## Pseudomonas aeruginosa Flagellar motor switch protein FliN (fliN)

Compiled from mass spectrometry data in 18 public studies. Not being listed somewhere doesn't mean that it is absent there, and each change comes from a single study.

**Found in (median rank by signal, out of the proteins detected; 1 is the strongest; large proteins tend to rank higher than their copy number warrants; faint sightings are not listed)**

  cultured cells  #1100 of 2800 (15 studies, middle half 920 to 1200)
  cultured cells (Pseudomonas aeruginosa with Pseudomonas phage phiKZ)  #1300 of 3000 (2 studies)
  intracellular in epithelial cells (Pseudomonas aeruginosa with Homo sapiens)  #2000 of 4200 (1 study)
  cultured cells (Pseudomonas aeruginosa with Pseudomonas phage WCHPA-P1)  #2000 of 3400 (1 study)

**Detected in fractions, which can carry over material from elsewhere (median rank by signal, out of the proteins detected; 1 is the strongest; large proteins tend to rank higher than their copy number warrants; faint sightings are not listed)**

  cultured cells, membranes  #390 of 3600 (1 study)

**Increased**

  Pseudomonas aeruginosa cultured in LB medium to early stationary phase | oxaborole-resistant mutant 5 vs wild type | 2× (n=4)
  Pseudomonas aeruginosa cultured in LB medium to early stationary phase | oxaborole-resistant mutant 10 vs wild type | 2.3× (n=4)
  Pseudomonas aeruginosa cultured in LB medium to early stationary phase | oxaborole-resistant mutant 11 vs wild type | 2× (n=4)

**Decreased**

  Pseudomonas aeruginosa clinical isolate LESB58 grown in cation-adjusted Mueller-Hinton broth | carbenicillin (4 h) vs untreated 4 h control | 1.6× (n=4)